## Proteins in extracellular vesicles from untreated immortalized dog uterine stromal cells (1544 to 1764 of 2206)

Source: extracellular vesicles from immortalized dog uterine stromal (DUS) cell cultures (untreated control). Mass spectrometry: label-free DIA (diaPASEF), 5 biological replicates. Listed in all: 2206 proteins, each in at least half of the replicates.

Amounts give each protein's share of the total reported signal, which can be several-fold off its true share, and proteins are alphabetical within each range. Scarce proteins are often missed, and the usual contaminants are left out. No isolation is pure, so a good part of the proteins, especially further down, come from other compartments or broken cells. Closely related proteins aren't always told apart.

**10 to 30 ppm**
Multidrug resistance-associated protein 1 (ABCC1); Actin binding LIM protein 1 (ABLIM1); Abraxas 2, BRISC complex subunit (ABRAXAS2); Adenylate cyclase 9 (ADCY9); Afadin, adherens junction formation factor (AFDN); Protein argonaute-2 (AGO2); Adenylate kinase 4, mitochondrial (AK4); Aly/REF export factor (ALYREF); ADP ribosylation factor like GTPase 1 (ARL1); Arrestin beta 2 (ARRB2); ARVCF delta catenin family member (ARVCF); Ubiquitin-like-conjugating enzyme ATG3 (ATG3).
ATPase cation transporting 13A2 (ATP13A2); ATPase Na+/K+ transporting subunit alpha 3 (ATP1A3); BAG cochaperone 2 (BAG2); B-cell receptor-associated protein (BCAP31); Biglycan (BGN); Metalloendopeptidase (BMP1); Uncharacterized protein (C13H8orf33); Chromosome 5 open reading frame 24 (C5orf24); Calcium/calmodulin dependent serine protein kinase (CASK); Caveolae associated protein 1 (CAVIN1); Coiled-coil domain-containing protein 22 (CCDC22); Cadherin 2 (CDH2).
Cadherin 3 (CDH3); Cyclin dependent kinase 2 (CDK2); Cyclin dependent kinase 5 (CDK5); Cyclin dependent kinase inhibitor 2B (CDKN2B); Anamorsin (CIAPIN1); Cytoskeleton associated protein 4 (CKAP4); CCR4-NOT transcription complex subunit 1 (CNOT1); Coenzyme A synthase (COASY); COP9 signalosome complex subunit 6 (COPS6); Coronin (CORO1C); Cleavage and polyadenylation specific factor 1 (CPSF1); Cleavage and polyadenylation specific factor 7 (CPSF7).
non-specific serine/threonine protein kinase (CSNK1G2); CCCTC-binding factor (CTCF); Cullin 3 (CUL3); Cullin 4B (CUL4B); CYFIP related Rac1 interactor B (CYRIB); Dynactin subunit 2 (DCTN2); Diacylglycerol kinase (DGKA); Dihydrofolate reductase (DHFR); Diaphanous related formin 1 (DIAPH1); DnaJ heat shock protein family (Hsp40) member B4 (DNAJB4); DnaJ heat shock protein family (Hsp40) member C9 (DNAJC9); Developmentally regulated GTP binding protein 2 (DRG2).
Deltex E3 ubiquitin ligase 4 (DTX4); Dynein cytoplasmic 1 intermediate chain 2 (DYNC1I2); Eukaryotic translation elongation factor 1 epsilon 1 (EEF1E1); End-binding protein 1 (EFCAB8); Eukaryotic translation initiation factor 3 subunit K (EIF3K); Eukaryotic translation initiation factor 6 (EIF6); Elongator complex protein 3 (ELP3); Extended synaptotagmin 1 (ESYT1); Exocyst complex component 2 (EXOC2); Exocyst complex component 8 (EXOC8); Exosome component 4 (EXOSC4); FA complementation group I (FANCI).
FAU ubiquitin like and ribosomal protein S30 fusion (FAU); F-box and leucine rich repeat protein 8 (FBXL8); Formin homology 2 domain containing 1 (FHOD1); peptidylprolyl isomerase (FKBP5); Formin like 1 (FMNL1); Formin like 2 (FMNL2); protein-ribulosamine 3-kinase (FN3KRP); Focadhesin (FOCAD); pre-rRNA processing protein FTSJ3 (FTSJ3); Far upstream element binding protein 3 (FUBP3); Alpha-L-fucosidase (FUCA2); UDP-glucose 4-epimerase (GALE).
Glucosidase II alpha subunit (GANAB); GTPase activating protein and VPS9 domains 1 (GAPVD1); glutamine--fructose-6-phosphate transaminase (isomerizing) (GFPT2); GIPC PDZ domain containing family member 1 (GIPC1); Gap junction gamma-1 protein (GJC1); Golgi apparatus protein 1 (GLG1); G protein subunit alpha i1 (GNAI1); Nucleolar GTP-binding protein 2 (GNL2); Guanine nucleotide-binding protein-like 3 (GNL3); Glutathione peroxidase (GPX4); Histone acetyltransferase type B catalytic subunit (HAT1); Helicase, lymphoid specific (HELLS).
Hydroxysteroid 17-beta dehydrogenase 4 (HSD17B4); Heat shock protein family A (Hsp70) member 4 like (HSPA4L); Alpha-crystallin A chain (HSPB6); HSPA (Hsp70) binding protein 1 (HSPBP1); Hyaluronidase 3 (HYAL3); Importin 4 (IPO4); LIM domain binding 1 (LDB1); DNA ligase (LIG1); Protein tyrosine phosphatase type IVA 1 (LOC102157002); SPOUT domain containing methyltransferase 1 (LOC119868017); Matrin-type domain-containing protein (LOC119874482); LIM domain containing preferred translocation partner in lipoma (LOC478670).
LDL receptor related protein associated protein 1 (LRPAP1); Leucine rich repeat containing 47 (LRRC47); Leukotriene A(4) hydrolase (LTA4H); Microtubule associated protein 1B (MAP1B); Methyl-CpG-binding protein 2 (MECP2); Mediator of RNA polymerase II transcription subunit 23 (MED23); Hepatocyte growth factor receptor (MET); Myeloid cell nuclear differentiation antigen (MNDA); Methylthioribose-1-phosphate isomerase (MRI1); DNA mismatch repair protein (MSH6); S-methyl-5'-thioadenosine phosphorylase (MTAP); MYG1 exonuclease (MYG1).
Myosin IXB (MYO9B); N-alpha-acetyltransferase 35, NatC auxiliary subunit (NAA35); Condensin complex subunit 1 (NCAPD2); Non-SMC condensin I complex subunit G (NCAPG); Cytoplasmic protein (NCK2); Nuclear export mediator factor (NEMF); Na(+)/H(+) exchange regulatory cofactor NHE-RF (NHERF2); Nischarin (NISCH); NSFL1 cofactor p47 (NSFL1C); tRNA (cytosine(34)-C(5))-methyltransferase (NSUN2); Cleavage and polyadenylation specificity factor subunit 5 (NUDT21); Nucleoporin 205 (NUP205).
Nuclear RNA export factor 1 (NXF1); phosphoinositide 5-phosphatase (OCRL); UDP-N-acetylglucosamine--peptide N-acetylglucosaminyltransferase 110 kDa subunit (OGT); Olfactomedin like 3 (OLFML3); 5-oxoprolinase, ATP-hydrolysing (OPLAH); Polyadenylate-binding protein (PABPC4); Phosphofurin acidic cluster sorting protein 1 (PACS1); non-specific serine/threonine protein kinase (PAK4); Pantothenate kinase 3 (PANK3); 4'-phosphopantetheine phosphatase (PANK4); Poly [ADP-ribose] polymerase (PARP1); Protein disulfide-isomerase A4 (PDIA4).
Phosphoglycolate phosphatase (PGP); Prohibitin (PHB1); Prohibitin (PHB2); 14 kDa phosphohistidine phosphatase (PHPT1); Phosphatidylinositol-4-phosphate 5-kinase type 1 alpha (PIP5K1A); Plakophilin 2 (PKP2); procollagen-lysine 5-dioxygenase (PLOD2); DNA polymerase delta subunit 2 (POLD2); DNA-directed RNA polymerases I, II, and III subunit RPABC3 (POLR2H); DNA-directed RNA polymerase subunit (POLR3A); POP1 homolog, ribonuclease P/MRP subunit (POP1); Peptidylprolyl isomerase D (PPID).
Protein phosphatase 1 regulatory subunit (PPP1R12A); Protein kinase C (PRKCA); Protein arginine methyltransferase 3 (PRMT3); Proteasome subunit beta type-4 (PSMB4); 26S proteasome non-ATPase regulatory subunit 4 (PSMD4); Alpha-1,4 glucan phosphorylase (PYGM); glutaminyl-peptide cyclotransferase (QPCT); Ras-related protein Rab-22A (RAB22A); RAB39B, member RAS onco family (RAB39B); Ras-related protein Rab-4B (RAB4B); RAN binding protein 3 (RANBP3); Rap1 GTPase-GDP dissociation stimulator 1 (RAP1GDS1).
RNA binding motif protein 25 (RBM25); RRM domain-containing protein (RBPMS); RELA proto-onco, NF-kB subunit (RELA); Ribosome production factor 1 homolog (RPF1); non-specific serine/threonine protein kinase (RPS6KA1); Ribosomal RNA processing 9, U3 small nucleolar RNA binding protein (RRP9); RNA transcription, translation and transport factor protein (RTRAF); Sterol carrier protein 2 (SCP2); Protein transport protein Sec61 subunit alpha isoform 1 (SEC61A1); Semaphorin 4B (SEMA4B); Septin (SEPTIN6); SERPINE1 mRNA binding protein 1 (SERBP1).
Actin-histidine N-methyltransferase (SETD3); Small glutamine rich tetratricopeptide repeat co-chaperone alpha (SGTA); Endophilin-B1 (SH3GLB1); Solute carrier family 12 member 9 (SLC12A9); Solute carrier family 39 member 10 (SLC39A10); Solute carrier family 45 member 1 (SLC45A1); Anion exchange protein (SLC4A7); Sodium- and chloride-dependent glycine transporter 1 (SLC6A9); Slit guidance ligand 3 (SLIT3); SWI/SNF related, matrix associated, actin dependent regulator of chromatin subfamily c member 2 (SMARCC2); SWI/SNF related, matrix associated, actin dependent regulator of chromatin, subfamily d, member 2 (SMARCD2); Sorting nexin-17 (SNX17).
Sorbitol dehydrogenase (SORD); Serine and arginine rich splicing factor 11 (SRSF11); Serine and arginine rich splicing factor 5 (SRSF5); FACT complex subunit SSRP1 (SSRP1); StAR-related lipid transfer protein 3 (STARD3); Serine/threonine-protein kinase 11-interacting protein (STK11IP); phosphoinositide 5-phosphatase (SYNJ1); TAO kinase 1 (TAOK1); Thimet oligopeptidase 1 (THOP1); Thyroid hormone receptor associated protein 3 (THRAP3); Tight junction protein 2 (TJP2); Transmembrane protein 165 (TMEM165).
Transmembrane protein 268 (TMEM268); Transformer 2 alpha homolog (TRA2A); Tumor necrosis factor receptor type 1-associated DEATH domain protein (TRADD); Tripartite motif containing 56 (TRIM56); Pachytene checkpoint protein 2 homolog (TRIP13); Titin (TTN); Gamma-tubulin complex component (TUBGCP3); Ubiquitin like modifier activating enzyme 6 (UBA6); Ubiquitin conjugating enzyme E2 O (UBE2O); Ubiquitin conjugation factor E4 (UBE4B); Ubiquitin domain containing 1 (UBTD1); Uridine-cytidine kinase (UCK2).
UEV and lactate/malate dehyrogenase domains (UEVLD); E3 UFM1-protein ligase 1 (UFL1); UTP--glucose-1-phosphate uridylyltransferase (UGP2); Ubiquitin carboxyl-terminal hydrolase (USP14); Ubiquitin specific peptidase 39 (USP39); Protein VAC14 homolog (VAC14); Voltage dependent anion channel 3 (VDAC3); Vacuolar protein sorting 13 homolog C (VPS13C); VRK serine/threonine kinase 1 (VRK1); Ribosome biogenesis protein WDR12 (WDR12); E3 ubiquitin-protein ligase (WWP2); zz_FGCZCont0016_P05787_K2C8_HUMAN blastpHomologue_0.0 (Y-FGCZCont00017).
zz_FGCZCont0061_Q01546_K22O_HUMAN blastpHomologue_0.0 (Y-FGCZCont00062); zz_FGCZCont0174_P68873_HBB_PANTR blastpHomologue_4.0e-105 (Y-FGCZCont00175); Y-FGCZCont00269; Q3ZBS7 TREMBL:Q3ZBS7 (Bos taurus) Vitronectin (Y-FGCZCont00350); Zinc finger protein 326 (ZNF326).